# Rattus norvegicus Glce – heparosan-N-sulfate-glucuronate 5-epimerase

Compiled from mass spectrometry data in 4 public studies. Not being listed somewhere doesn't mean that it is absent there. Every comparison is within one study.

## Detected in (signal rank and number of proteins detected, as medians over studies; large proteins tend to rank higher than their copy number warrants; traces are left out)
- cultured neuronal cells | #3900 of 6300 (1 study)
- bone marrow mesenchymal stromal cells | #4800 of 7300 (1 study)
- neurointermediate lobe of pituitary | #5200 of 7800 (1 study)

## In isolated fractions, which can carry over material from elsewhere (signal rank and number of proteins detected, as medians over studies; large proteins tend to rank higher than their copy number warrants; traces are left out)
- L6 myoblasts, membranes | #720 of 6200 (1 study)

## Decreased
- 3 days of differentiation vs undifferentiated myoblasts, in membrane-enriched fraction of rat L6 myoblast cell line differentiated into myotubes: 1.7× (n=3)
- 7-day myotubes vs undifferentiated myoblasts, in membrane-enriched fraction of rat L6 myoblast cell line differentiated into myotubes: 2.2× (n=3)